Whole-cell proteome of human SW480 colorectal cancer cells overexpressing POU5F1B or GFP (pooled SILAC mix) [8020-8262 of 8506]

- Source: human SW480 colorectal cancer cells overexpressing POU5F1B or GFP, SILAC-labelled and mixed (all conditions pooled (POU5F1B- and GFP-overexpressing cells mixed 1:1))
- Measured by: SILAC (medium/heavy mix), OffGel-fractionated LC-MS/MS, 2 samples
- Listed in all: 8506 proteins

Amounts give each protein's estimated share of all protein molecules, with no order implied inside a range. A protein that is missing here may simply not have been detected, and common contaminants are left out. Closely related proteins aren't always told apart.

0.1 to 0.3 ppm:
ACTN4; Adenylate cyclase type 9 (ADCY9); 1-acyl-sn-glycerol-3-phosphate acyltransferase alpha (AGPAT1); Aldehyde dehydrogenase 1A1 (ALDH1A1); Fructose-bisphosphate aldolase B (ALDOB); Arf-GAP with Rho-GAP domain, ANK repeat and PH domain-containing protein 2 (ARAP2); Rho GTPase-activating protein 31 (ARHGAP31); Rho guanine nucleotide exchange factor 17 (ARHGEF17); ADP-ribosylation factor-like protein 4A (ARL4A); Histone-lysine N-methyltransferase ASH1L (ASH1L); Polycomb group protein ASXL1 (ASXL1); V-type proton ATPase subunit C 2 (ATP6V1C2); Ataxin-7-like protein 1 (ATXN7L1); Lactosylceramide 1,3-N-acetyl-beta-D-glucosaminyltransferase (B3GNT5); Bromodomain adjacent to zinc finger domain protein 2B (BAZ2B); BBSome complex assembly protein BBS10 (BBS10); Betaine--homocysteine S-methyltransferase 1 (BHMT); Bridge-like lipid transfer protein family member 1 (BLTP1).
Golgin-45 (BLZF1); BTB/POZ domain-containing protein 9 (BTBD9); Uncharacterized protein C15orf39 (C15orf39); Voltage-dependent L-type calcium channel subunit beta-3 (CACNB3); Chromobox protein homolog 2 (CBX2); Coiled-coil domain-containing protein 66 (CCDC66); Coiled-coil domain-containing protein 85B (CCDC85B); CCN family member 1 (CCN1); M-phase inducer phosphatase 2 (CDC25B); Cell adhesion molecule CEACAM1 (CEACAM1); Chordin (CHRD); Carbohydrate sulfotransferase 10 (CHST10); Chondroitin sulfate synthase 1 (CHSY1); Calmegin (CLGN); Protein CLN8 (CLN8); Calsyntenin-1 (CLSTN1); Contactin-associated protein-like 3 (CNTNAP3/CNTNAP3B); Centriolin (CNTRL).
Collagen alpha-1(XI) chain (COL11A1); Cytoplasmic polyadenylation element-binding protein 4 (CPEB4); Cysteine sulfinic acid decarboxylase (CSAD/GADL1); Homeobox protein cut-like 2 (CUX2); Cytochrome P450 2J2 (CYP2J2); Disheveled-associated activator of morphogenesis 1 (DAAM1); DNA cross-link repair 1A protein (DCLRE1A); DEP domain-containing protein 1A (DEPDC1); GATOR1 complex protein DEPDC5 (DEPDC5); Dynein axonemal heavy chain 7 (DNAH7); Deoxyribonuclease-1-like 1 (DNASE1L1); Dipeptidyl peptidase 4 (DPP4); Dysferlin (DYSF); Endothelial cell-selective adhesion molecule (ESAM); ETS translocation variant 5 (ETV5); Histone-lysine N-methyltransferase EZH1 (EZH1); Protein FAM117A (FAM117A); Protein FAM171A1 (FAM171A1).
Protein FAM171B (FAM171B); Protein FAM184B (FAM184B); Protein FAM200A (FAM200A/FAM200B); Fibulin-1 (FBLN1); F-box only protein 27 (FBXO27); F-box/WD repeat-containing protein 5 (FBXW5); Protein fem-1 homolog C (FEM1C); Fermitin family homolog 3 (FERMT3); Fibroblast growth factor receptor 1 (FGFR1); Fibroblast growth factor receptor 4 (FGFR4); FHF complex subunit HOOK-interacting protein 1A (FHIP1A); Frizzled-6 (FZD6); G2/M phase-specific E3 ubiquitin-protein ligase (G2E3); Gamma-aminobutyric acid receptor subunit alpha-3 (GABRA3); Zinc finger protein GLI2 (GLI2); Glycerate kinase (GLYCTK); N-acetylglucosamine-1-phosphotransferase subunits alpha/beta (GNPTAB); Vasculin-like protein 1 (GPBP1L1).
Glutathione S-transferase theta-2B (GSTT2B/GSTT2); tRNA-queuosine alpha-mannosyltransferase (GTDC1); Histone deacetylase 5 (HDAC5); Probable E3 ubiquitin-protein ligase HECTD4 (HECTD4); Homeodomain-interacting protein kinase 2 (HIPK2/HIPK1); High mobility group nucleosome-binding domain-containing protein 3 (HMGN3); Inhibitor of Bruton tyrosine kinase (IBTK); Interferon alpha/beta receptor 1 (IFNAR1); Interferon gamma receptor 1 (IFNGR1); IQ domain-containing protein E (IQCE); Inositol 1,4,5-trisphosphate-gated calcium channel ITPR1 (ITPR1); Inositol 1,4,5-trisphosphate receptor-interacting protein-like 2 (ITPRIPL2); Protein jagged-1 (JAG1); Protein jagged-2 (JAG2); Immunoglobulin J chain (JCHAIN); Kalirin (KALRN); Kelch repeat and BTB domain-containing protein 8 (KBTBD8); ER lumen protein-retaining receptor 3 (KDELR3).
Lysine-specific demethylase 7A (KDM7A); Kinesin-like protein KIF26B (KIF26B); Kinesin-like protein KIF7 (KIF7); Kit ligand (KITLG); Krueppel-like factor 4 (KLF4); Kelch domain-containing protein 7A (KLHDC7A); Kelch-like protein 24 (KLHL24); Kelch-like protein 26 (KLHL26); Inactive histone-lysine N-methyltransferase 2E (KMT2E); Laminin subunit alpha-3 (LAMA3); Ligand-dependent nuclear receptor corepressor-like protein (LCORL); Lysyl oxidase homolog 2 (LOXL2); Prolow-density lipoprotein receptor-related protein 1 (LRP1); Low-density lipoprotein receptor-related protein 11 (LRP11); Low-density lipoprotein receptor-related protein 12 (LRP12); Leucine-rich repeat-containing protein 45 (LRRC45); Latent-transforming growth factor beta-binding protein 2 (LTBP2); Melanoma-associated antigen C1 (MAGEC1).
Microtubule-associated protein 1A (MAP1A); Microtubule-associated protein 2 (MAP2); Mitogen-activated protein kinase kinase kinase 21 (MAP3K21); MBT domain-containing protein 1 (MBTD1); Membrane-bound transcription factor site-1 protease (MBTPS1); Probable methyltransferase-like protein 25 (METTL25); RNA-binding protein MEX3A (MEX3A); Carbohydrate-responsive element-binding protein (MLXIPL); Stromelysin-3 (MMP11); M-phase phosphoprotein 9 (MPHOSPH9); Maestro heat-like repeat-containing protein family member 6 (MROH6); Myb/SANT-like DNA-binding domain-containing protein 7 (MSANTD7); Hepatocyte growth factor-like protein (MST1); Phosphatidylinositol-3,5-bisphosphate 3-phosphatase MTMR4 (MTMR4); Protein MTSS 2 (MTSS2); Mucin-1 (MUC1); Mucin-5AC (MUC5AC); Myosin-13 (MYH13).
Neuron navigator 1 (NAV1); Neogenin (NEO1); Nuclear factor of activated T-cells, cytoplasmic 1 (NFATC1); Carboxyl-terminal PDZ ligand of neuronal nitric oxide synthase protein (NOS1AP); Neural proliferation differentiation and control protein 1 (NPDC1); N-acetylneuraminate lyase (NPL); Neurexin-1 (NRXN1); Nuclear ubiquitous casein and cyclin-dependent kinase substrate 1 (NUCKS1); Peroxisomal coenzyme A diphosphatase NUDT7 (NUDT7); Oligophrenin-1 (OPHN1); Oxidative stress-induced growth inhibitor 1 (OSGIN1); Partitioning defective 3 homolog B (PARD3B); Protein mono-ADP-ribosyltransferase PARP3 (PARP3); Proprotein convertase subtilisin/kexin type 5 (PCSK5); Proprotein convertase subtilisin/kexin type 9 (PCSK9); PDZ domain-containing protein 2 (PDZD2); Na(+)/H(+) exchange regulatory cofactor NHE-RF3 (PDZK1/PDZK1P1); Peroxisomal membrane protein 11A (PEX11A).
PHD finger protein 1 (PHF1); PHD finger protein 20-like protein 1 (PHF20L1); p53-induced death domain-containing protein 1 (PIDD1); Phosphatidylinositol 4-phosphate 3-kinase C2 domain-containing subunit beta (PIK3C2B); Polycystin-2 (PKD2); Plakophilin-1 (PKP1); Urokinase-type plasminogen activator (PLAU); Serine/threonine-protein kinase PLK4 (PLK4); POU domain, class 3, transcription factor 1 (POU3F1/POU3F2/POU3F3); Protein phosphatase 1D (PPM1D); Serine/threonine-protein phosphatase 2A regulatory subunit B'' subunit beta (PPP2R3B); Peroxisome proliferator-activated receptor gamma coactivator-related protein 1 (PPRC1); Histone-lysine N-methyltransferase PRDM16 (PRDM16); Phosphatidylinositol 3,4,5-trisphosphate-dependent Rac exchanger 1 protein (PREX1); Protein PRR14L (PRR14L); Proline-rich protein 5 (PRR5); Phosphatidylinositol 3,4,5-trisphosphate 3-phosphatase and dual-specificity protein phosphatase PTEN (PTEN); Tyrosine-protein phosphatase non-receptor type 21 (PTPN21).
Receptor-type tyrosine-protein phosphatase F (PTPRF); Rab11 family-interacting protein 4 (RAB11FIP4); Ras-related protein Rab-30 (RAB30); DNA repair and recombination protein RAD54-like (RAD54L); Ras-related protein Rap-2a (RAP2A); Rap guanine nucleotide exchange factor 2 (RAPGEF2); Retinoblastoma-like protein 2 (RBL2); RNA exonuclease 1 homolog (REXO1); Ral guanine nucleotide dissociation stimulator-like 3 (RGL3); Rhophilin-1 (RHPN1); Guanine nucleotide exchange factor subunit RIC1 (RIC1); RBPJ-interacting and tubulin-associated protein 1 (RITA1); E3 ubiquitin-protein ligase RNF220 (RNF220); E3 ubiquitin-protein ligase RNF8 (RNF8); Aminopeptidase RNPEPL1 (RNPEPL1); Probable ribosome biogenesis protein RLP24 (RSL24D1); Rotatin (RTTN); SAM and SH3 domain-containing protein 1 (SASH1).
Sodium channel and clathrin linker 1 (SCLT1); Sodium channel protein type 5 subunit alpha (SCN5A); Semaphorin-4D (SEMA4D); Semaphorin-6B (SEMA6B); Glia-derived nexin (SERPINE2); Protein SFI1 homolog (SFI1); SH3 domain-binding protein 5 (SH3BP5); SH3 domain and tetratricopeptide repeat-containing protein 1 (SH3TC1); Proton-coupled amino acid transporter 1 (SLC36A1); Solute carrier family 52, riboflavin transporter, member 3 (SLC52A3); Slit homolog 1 protein (SLIT1); Structure-specific endonuclease subunit SLX1 (SLX1A); Structure-specific endonuclease subunit SLX4 (SLX4); Son of sevenless homolog 2 (SOS2); Sterol regulatory element-binding protein 1 (SREBF1); Stonin-2 (STON2); TBC1 domain family member 8 (TBC1D8); TBCC domain-containing protein 1 (TBCCD1).
Transforming growth factor beta-2 proprotein (TGFB2); Thrombospondin-1 (THBS1); Toll-like receptor 3 (TLR3); Tumor necrosis factor alpha-induced protein 3 (TNFAIP3); Trafficking kinesin-binding protein 1 (TRAK1); Trafficking kinesin-binding protein 2 (TRAK2); Tribbles homolog 3 (TRIB3); Transient receptor potential cation channel subfamily M member 7 (TRPM7); E3 ubiquitin-protein ligase TTC3 (TTC3); Tetratricopeptide repeat protein 39B (TTC39B); Titin (TTN); Tubulin delta chain (TUBD1); Tubby-related protein 4 (TULP4); Protein unc-13 homolog B (UNC13B); Ubiquitin carboxyl-terminal hydrolase 43 (USP43); von Willebrand factor A domain-containing protein 1 (VWA1); Winged helix repair factor 1 (WHR1); Zinc finger BED domain-containing protein 6 (ZBED6).
Zinc finger and BTB domain-containing protein 45 (ZBTB45); Zinc finger and BTB domain-containing protein 46 (ZBTB46); Zinc finger protein ZFAT (ZFAT); Zinc finger protein with KRAB and SCAN domains 4 (ZKSCAN4); Zinc finger protein with KRAB and SCAN domains 5 (ZKSCAN5); Zinc finger matrin-type protein 3 (ZMAT3); Zinc finger protein 107 (ZNF107); Zinc finger protein 12 (ZNF12); Zinc finger protein 20 (ZNF20); Zinc finger protein 219 (ZNF219); Zinc finger protein 253 (ZNF253); Zinc finger protein 335 (ZNF335); Zinc finger protein 394 (ZNF394); Zinc finger protein 407 (ZNF407); Zinc finger protein 432 (ZNF432); Zinc finger protein 480 (ZNF480); Zinc finger protein 516 (ZNF516); Zinc finger protein 532 (ZNF532).
Zinc finger protein 555 (ZNF555); Zinc finger protein 669 (ZNF669); Zinc finger protein 689 (ZNF689); Zinc finger protein 701 (ZNF701); Zinc finger protein 704 (ZNF704); Zinc finger protein 747 (ZNF747); Zinc finger protein 792 (ZNF792); Zinc finger-containing ubiquitin peptidase 1 (ZUP1); Zinc finger X-linked protein ZXDB (ZXDB/ZXDA).